## RBM27 (RNA binding motif protein 27), Sus scrofa [F1RM12]

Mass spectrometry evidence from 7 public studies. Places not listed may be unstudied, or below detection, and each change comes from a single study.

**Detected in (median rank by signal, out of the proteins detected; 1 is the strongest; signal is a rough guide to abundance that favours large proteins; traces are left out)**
  anterior pituitary cells	no. 2100 of 6400 (1 study)
  pancreatic ductal organoids	no. 2800 of 8300 (1 study)
  peripheral blood mononuclear cells	no. 1700 of 2800 (1 study)
  jejunum	no. 2200 of 3500 (1 study)
  cecum	no. 2500 of 3500 (1 study)
  endometrium	no. 3600 of 5100 (1 study)
  pancreas	no. 4500 of 6500 (2 studies, 4200 to 4800)